Metalloproteinase inhibitor 3 (Timp3), Rattus norvegicus

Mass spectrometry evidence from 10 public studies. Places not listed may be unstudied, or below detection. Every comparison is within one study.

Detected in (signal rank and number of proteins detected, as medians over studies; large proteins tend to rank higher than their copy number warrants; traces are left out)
blood [#380 of 1400 (1 study)]
urine [#690 of 1900 (1 study)]
lung [#2100 of 7600 (2 studies, 1500 to 2800)]
heart primordium [#2200 of 7200 (1 study)]
right atrium [#2300 of 5700 (1 study)]
left atrium [#2400 of 5600 (1 study)]
primitive heart tube [#2700 of 7100 (1 study)]
glomerulus [#3700 of 6200 (1 study)]
kidney tubules [#3700 of 5900 (1 study)]
right ventricle [#3600 of 5300 (1 study)]

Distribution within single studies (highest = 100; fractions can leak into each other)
right atrium 100, left atrium 84, right ventricle 35, left ventricle 8

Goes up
6 h after oleic acid vs before treatment, in lung tissue of rats: 2× (n=3)
spinal cord injury vs sham-operated control, in T10 spinal cord tissue of adult female rats: quantified only in injury (n=3)

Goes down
Tbx18 transduction vs GFP transduction, in neonatal rat ventricular myocytes in culture: 1.4× (n=5)

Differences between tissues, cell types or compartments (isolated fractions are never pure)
defect callus with scaffold vs contralateral bone, non-diabetic rats, 21 days, in femoral bone tissue of rats: 1.8× lower (n=4)
defect callus with scaffold vs contralateral bone, diabetic rats, 21 days, in femoral bone tissue of rats: 2.2× lower (n=4)
left atrium vs left ventricle, in heart tissue of rats: 10× higher (n=3)
right atrium vs right ventricle, in heart tissue of rats: 2.8× higher (n=3)